== AMBRA1-FLAG interaction partners in human BT-12 ATRT cells treated with pevonedistat ==

BT-12 cells, derived from an atypical teratoid rhabdoid tumor, expressed either FLAG-tagged AMBRA1 or the FLAG tag alone and were treated with pevonedistat (MLN4924) before anti-FLAG affinity purification. Pevonedistat blocks the NEDD8-activating enzyme, which switches off cullin-RING ubiquitin ligases (CRLs). This can stabilise substrates on their receptors and alter how CRL components associate. AMBRA1 acts as a substrate receptor for the CUL4–DDB1 ligase.

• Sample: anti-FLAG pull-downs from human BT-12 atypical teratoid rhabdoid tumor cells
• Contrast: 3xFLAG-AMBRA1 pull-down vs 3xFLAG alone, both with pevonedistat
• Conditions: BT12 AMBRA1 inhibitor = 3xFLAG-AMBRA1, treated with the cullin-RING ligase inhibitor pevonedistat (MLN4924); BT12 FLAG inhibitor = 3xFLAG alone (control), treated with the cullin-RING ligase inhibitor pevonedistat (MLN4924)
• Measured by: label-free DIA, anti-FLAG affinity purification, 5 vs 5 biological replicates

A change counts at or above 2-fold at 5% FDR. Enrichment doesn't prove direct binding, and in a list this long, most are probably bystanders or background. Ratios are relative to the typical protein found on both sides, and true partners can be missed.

Of 3183 proteins tested, 206 were enriched.

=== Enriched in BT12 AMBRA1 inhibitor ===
gene,protein name,fold,same direction in
AMBRA1,Activating molecule in BECN1-regulated autophagy protein 1,1700x,5/5
UBR1,E3 ubiquitin-protein ligase UBR1,95x,5/5
DDA1,DET1- and DDB1-associated protein 1,81x,5/5
SLIT2,Slit homolog 2 protein,26x,5/5
DDB1,DNA damage-binding protein 1,24x,5/5
NEK9,Serine/threonine-protein kinase Nek9,22x,5/5
BAG2,BAG family molecular chaperone regulator 2,19x,5/5
LRRC42,Leucine-rich repeat-containing protein 42,11x,5/5
CUL4A,Cullin-4A,11x,5/5
DYNLL2,"Dynein light chain 2, cytoplasmic",10x,5/5
ELOC,Elongin-C,9.6x,5/5
ELOB,Elongin-B,9.4x,5/5
FAM83H,Protein FAM83H,7.7x,5/5
MLF2,Myeloid leukemia factor 2,7.1x,5/5
SQSTM1,Sequestosome-1,6.4x,5/5
SEC16A,Protein transport protein Sec16A,6.3x,5/5
CUL4B,Cullin-4B,5.7x,5/5
KANK2,KN motif and ankyrin repeat domain-containing protein 2,5.5x,5/5
RBX1,E3 ubiquitin-protein ligase RBX1,5.5x,5/5
AKAP8L,A-kinase anchor protein 8-like,4.5x,5/5
MTO1,"5-taurinomethyluridine-[tRNA] synthase subunit MTO1, mitochondrial",4.3x,5/5
SFXN4,Sideroflexin-4,4.3x,5/5
MAGED1,Melanoma-associated antigen D1,4.2x,5/5
RPAP2,Putative RNA polymerase II subunit B1 CTD phosphatase RPAP2,4.2x,4/4
TTC27,Tetratricopeptide repeat protein 27,4.2x,5/5
BAG5,BAG family molecular chaperone regulator 5,4.1x,5/5
CDK5RAP1,Mitochondrial tRNA methylthiotransferase CDK5RAP1,4.1x,5/5
TRIM29,Tripartite motif-containing protein 29,4.1x,5/5
DYNLL1/DYNLL2,"Dynein light chain 1, cytoplasmic",4.1x,5/5
ESD,S-formylglutathione hydrolase,4x,3/3
STUB1,E3 ubiquitin-protein ligase CHIP,4x,5/5
LGALS3BP,Galectin-3-binding protein,3.9x,5/5
CSNK1A1,Casein kinase I isoform alpha,3.8x,5/5
DNAJA3,"DnaJ homolog subfamily A member 3, mitochondrial",3.7x,5/5
AIFM1,"Apoptosis-inducing factor 1, mitochondrial",3.7x,5/5
LPCAT4,Lysophospholipid acyltransferase LPCAT4,3.7x,3/3
SLC25A25,Mitochondrial adenyl nucleotide antiporter SLC25A25,3.6x,5/5
COPS8,COP9 signalosome complex subunit 8,3.6x,5/5
CAD,Multifunctional protein CAD,3.6x,5/5
CHCHD4,Mitochondrial intermembrane space import and assembly protein 40,3.5x,5/5
PTMS,Parathymosin,3.5x,3/3
PIK3CD,"Phosphatidylinositol 4,5-bisphosphate 3-kinase catalytic subunit delta isoform",3.5x,5/5
HSPA8,Heat shock cognate 71 kDa protein,3.5x,5/5
RMND1,Required for meiotic nuclear division protein 1 homolog,3.4x,4/4
RPTOR,Regulatory-associated protein of mTOR,3.3x,5/5
REV1,DNA repair protein REV1,3.3x,5/5
CCT2,T-complex protein 1 subunit beta,3.2x,5/5
CCT8,T-complex protein 1 subunit theta,3.2x,5/5
TCP1,T-complex protein 1 subunit alpha,3.2x,5/5
FBXO45,F-box/SPRY domain-containing protein 1,3.2x,5/5
CCT3,T-complex protein 1 subunit gamma,3.2x,5/5
CCT6A,T-complex protein 1 subunit zeta,3.1x,5/5
COQ8B,"Atypical kinase COQ8B, mitochondrial",3.1x,5/5
CYP27C1,Cytochrome P450 27C1,3x,5/5
CCT4,T-complex protein 1 subunit delta,3x,5/5
DOCK5,Dedicator of cytokinesis protein 5,3x,5/5
CCT7,T-complex protein 1 subunit eta,3x,5/5
HSPA1L,Heat shock 70 kDa protein 1-like,2.9x,5/5
SSBP1,"Single-stranded DNA-binding protein, mitochondrial",2.9x,5/5
CNTNAP3B/CNTNAP3,Contactin-associated protein-like 3B,2.9x,5/5
HSPA2,Heat shock-related 70 kDa protein 2,2.9x,5/5
DHRS7B,Dehydrogenase/reductase SDR family member 7B,2.9x,5/5
DDR1,Epithelial discoidin domain-containing receptor 1,2.9x,5/5
IFT140,Intraflagellar transport protein 140 homolog,2.9x,3/3
HSPA1A/HSPA1B,Heat shock 70 kDa protein 1A,2.9x,5/5
MAN1B1,"Endoplasmic reticulum mannosyl-oligosaccharide 1,2-alpha-mannosidase",2.8x,5/5
FASTKD5,"FAST kinase domain-containing protein 5, mitochondrial",2.8x,5/5
FAS,Tumor necrosis factor receptor superfamily member 6,2.8x,5/5
SEC13,Protein SEC13 homolog,2.7x,5/5
KIAA0232,Uncharacterized protein KIAA0232,2.7x,5/5
TIMM13,Mitochondrial import inner membrane translocase subunit Tim13,2.7x,5/5
SAE1,SUMO-activating enzyme subunit 1,2.7x,3/3
HAX1,HCLS1-associated protein X-1,2.6x,5/5
GTF2H2/GTF2H2C,General transcription factor IIH subunit 2,2.6x,5/5
DCAF7,DDB1- and CUL4-associated factor 7,2.6x,5/5
PCK2,"Phosphoenolpyruvate carboxykinase [GTP], mitochondrial",2.6x,5/5
SLC25A12,"Electrogenic aspartate/glutamate antiporter SLC25A12, mitochondrial",2.5x,5/5
DIAPH1,Protein diaphanous homolog 1,2.5x,5/5
EARS2,"Nondiscriminating glutamyl-tRNA synthetase EARS2, mitochondrial",2.5x,5/5
METTL26,Methyltransferase-like 26,2.5x,3/3
MYCBP2,E3 ubiquitin-protein ligase MYCBP2,2.5x,5/5
CDC16,Cell division cycle protein 16 homolog,2.4x,5/5
TARS2,"Threonine--tRNA ligase, mitochondrial",2.4x,5/5
HSPA13,Heat shock 70 kDa protein 13,2.4x,5/5
INTS4,Integrator complex subunit 4,2.4x,5/5
EI24,Etoposide-induced protein 2.4 homolog,2.4x,5/5
TMT1B,Thiol S-methyltransferase TMT1B,2.3x,5/5
ATG9A,Autophagy-related protein 9A,2.3x,5/5
SDF2,Stromal cell-derived factor 2,2.3x,5/5
ECHDC1,Ethylmalonyl-CoA decarboxylase,2.3x,5/5
APRT,Adenine phosphoribosyltransferase,2.3x,3/3
COPS6,COP9 signalosome complex subunit 6,2.3x,5/5
PFDN1,Prefoldin subunit 1,2.3x,5/5
NUBP2,Cytosolic Fe-S cluster assembly factor NUBP2,2.3x,5/5
ITM2B,Integral membrane protein 2B,2.3x,5/5
CLPB,Mitochondrial disaggregase,2.3x,5/5
KCMF1,E3 ubiquitin-protein ligase KCMF1,2.3x,5/5
MCM3AP,Germinal-center associated nuclear protein,2.3x,5/5
RHOD,Rho-related GTP-binding protein RhoD,2.3x,5/5
TUBB6,Tubulin beta-6 chain,2.3x,5/5
TUBB4B/TUBB2A/TUBB2B,Tubulin beta-4B chain,2.3x,5/5
IARS2,"Isoleucine--tRNA ligase, mitochondrial",2.3x,5/5
NDUFA6,NADH dehydrogenase [ubiquinone] 1 alpha subcomplex subunit 6,2.3x,5/5
AHCTF1,Protein ELYS,2.3x,5/5
CPXM1,Probable carboxypeptidase X1,2.3x,5/5
RHOT1,Mitochondrial Rho GTPase 1,2.3x,5/5
CLU,Clusterin,2.3x,5/5
PIK3R4,Phosphoinositide 3-kinase regulatory subunit 4,2.2x,5/5
LTN1,E3 ubiquitin-protein ligase listerin,2.2x,5/5
CAND2,Cullin-associated NEDD8-dissociated protein 2,2.2x,5/5
SQOR,"Sulfide:quinone oxidoreductase, mitochondrial",2.2x,5/5
SLC25A22,Mitochondrial glutamate carrier 1,2.2x,5/5
FH,"Fumarate hydratase, mitochondrial",2.2x,4/4
GPS1,COP9 signalosome complex subunit 1,2.2x,5/5
LRP5,Low-density lipoprotein receptor-related protein 5,2.2x,5/5
SLC25A13,"Electrogenic aspartate/glutamate antiporter SLC25A13, mitochondrial",2.2x,5/5
TBC1D8,TBC1 domain family member 8,2.2x,5/5
TIMM8B,Mitochondrial import inner membrane translocase subunit Tim8 B,2.2x,5/5
DNAJA2,DnaJ homolog subfamily A member 2,2.2x,5/5
PGM1,Phosphoglucomutase-1,2.2x,5/5
S100A6,Protein S100-A6,2.2x,5/5
PBXIP1,Pre-B-cell leukemia transcription factor-interacting protein 1,2.2x,4/4
HSPA6,Heat shock 70 kDa protein 6,2.2x,5/5
PCCA,"Propionyl-CoA carboxylase alpha chain, mitochondrial",2.2x,5/5
HUWE1,E3 ubiquitin-protein ligase HUWE1,2.2x,5/5
TRMT1,tRNA (guanine(26)-N(2))-dimethyltransferase,2.2x,5/5
VASP,Vasodilator-stimulated phosphoprotein,2.2x,4/4
COPB1,Coatomer subunit beta,2.2x,5/5
TUBB4A,Tubulin beta-4A chain,2.2x,5/5
TUBA8,Tubulin alpha-8 chain,2.2x,5/5
BDH1,"D-beta-hydroxybutyrate dehydrogenase, mitochondrial",2.2x,5/5
LONP1,"Lon protease homolog, mitochondrial",2.2x,5/5
ACAA2,"3-ketoacyl-CoA thiolase, mitochondrial",2.2x,5/5
PNPLA6,Patatin-like phospholipase domain-containing protein 6,2.1x,5/5
HSPA4,Heat shock 70 kDa protein 4,2.1x,5/5
SLC25A21,Mitochondrial 2-oxodicarboxylate carrier,2.1x,5/5
COPS2,COP9 signalosome complex subunit 2,2.1x,5/5
SDF2L1,Stromal cell-derived factor 2-like protein 1,2.1x,5/5
FKBP8,Peptidyl-prolyl cis-trans isomerase FKBP8,2.1x,5/5
LLGL1,Lethal(2) giant larvae protein homolog 1,2.1x,5/5
GLB1,Beta-galactosidase,2.1x,5/5
RNGTT,mRNA-capping enzyme,2.1x,5/5
ZNG1F/ZNG1C/ZNG1E/…,Zinc-regulated GTPase metalloprotein activator 1F,2.1x,5/5
CHCHD6,MICOS complex subunit MIC25,2.1x,5/5
UBR4,E3 ubiquitin-protein ligase UBR4,2.1x,5/5
TIMM50,Mitochondrial import inner membrane translocase subunit TIM50,2.1x,5/5
LRP10,Low-density lipoprotein receptor-related protein 10,2.1x,5/5
SIK2,Serine/threonine-protein kinase SIK2,2.1x,5/5
WDR6,tRNA (34-2'-O)-methyltransferase regulator WDR6,2.1x,5/5
DNAJA1,DnaJ homolog subfamily A member 1,2.1x,5/5
RTL1,Retrotransposon-like protein 1,2x,5/5
DCP1A,mRNA-decapping enzyme 1A,2x,5/5
CRK,Adapter molecule crk,2x,5/5
PCYT2,Ethanolamine-phosphate cytidylyltransferase,2x,5/5
TIMM21,Mitochondrial import inner membrane translocase subunit Tim21,2x,5/5
TMEM201,Transmembrane protein 201,2x,5/5
DNAJB12,DnaJ homolog subfamily B member 12,2x,5/5
PCM1,Pericentriolar material 1 protein,2x,5/5
NUP188,Nucleoporin NUP188,2x,5/5
SNX3,Sorting nexin-3,2x,5/5
DMAC2,Distal membrane-arm assembly complex protein 2,2x,5/5
ANKRD52,Serine/threonine-protein phosphatase 6 regulatory ankyrin repeat subunit C,2x,5/5

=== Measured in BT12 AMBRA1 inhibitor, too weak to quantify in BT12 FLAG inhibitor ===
gene,name,replicates detected
SPSB1,SPRY domain-containing SOCS box protein 1,5/5
ASB7,Ankyrin repeat and SOCS box protein 7,5/5
PRPH,Peripherin,5/5
SPRYD3,SPRY domain-containing protein 3,5/5
RNF187,E3 ubiquitin-protein ligase RNF187,5/5
MAPKBP1,Mitogen-activated protein kinase-binding protein 1,5/5
WSB2,WD repeat and SOCS box-containing protein 2,5/5
SORCS1,VPS10 domain-containing receptor SorCS1,5/5
LRRC28,Leucine-rich repeat-containing protein 28,5/5
MYO19,Unconventional myosin-XIX,5/5
P3H2,Prolyl 3-hydroxylase 2,5/5
RHOBTB2,Rho-related BTB domain-containing protein 2,5/5
HK1,Hexokinase-1,4/5
CUL7,Cullin-7,5/5
PDPR,"Pyruvate dehydrogenase phosphatase regulatory subunit, mitochondrial",5/5
ASB1,Ankyrin repeat and SOCS box protein 1,5/5
TMEM59,Transmembrane protein 59,5/5
PLD2,Phospholipase D2,5/5
DGKA,Diacylglycerol kinase alpha,5/5
DNAJB4,DnaJ homolog subfamily B member 4,4/5
B3GLCT,"Beta-1,3-glucosyltransferase",5/5
TELO2,Telomere length regulation protein TEL2 homolog,5/5
APPBP2,Amyloid protein-binding protein 2,4/5
XPR1,Solute carrier family 53 member 1,5/5
CPNE3,Copine-3,4/5
FDFT1,Squalene synthase,5/5
NKD2,Protein naked cuticle homolog 2,5/5
RAB40C,Ras-related protein Rab-40C,5/5
PRKACB,cAMP-dependent protein kinase catalytic subunit beta,5/5
GPAT4,Glycerol-3-phosphate acyltransferase 4,5/5
PTOV1,Prostate tumor-overexpressed gene 1 protein,5/5
STK3,Serine/threonine-protein kinase 3,5/5
UBE4B,Ubiquitin conjugation factor E4 B,5/5
BRK1,Protein BRICK1,4/5
ZC3H15,Zinc finger CCCH domain-containing protein 15,4/5
PLTP,Phospholipid transfer protein,5/5
ITGAV,Integrin alpha-V,4/5
RCOR1,REST corepressor 1,4/5
DNA2,DNA replication ATP-dependent helicase/nuclease DNA2,5/5
ASB13,Ankyrin repeat and SOCS box protein 13,5/5
ABCA3,Phospholipid-transporting ATPase ABCA3,5/5
RICTOR,Rapamycin-insensitive companion of mTOR,4/5
MACROD1,ADP-ribose glycohydrolase MACROD1,4/5
HEATR5A,HEAT repeat-containing protein 5A,4/5

The CRL4 machinery dominates the list: DDA1, DDB1, CUL4A, CUL4B and RBX1 are all enriched. Several SOCS-box substrate receptors of CUL2/CUL5 ligases (SPSB1, ASB7, WSB2) were found only with the bait, and elongin B and C are enriched, which points to cross-talk between cullin ligases while neddylation is blocked.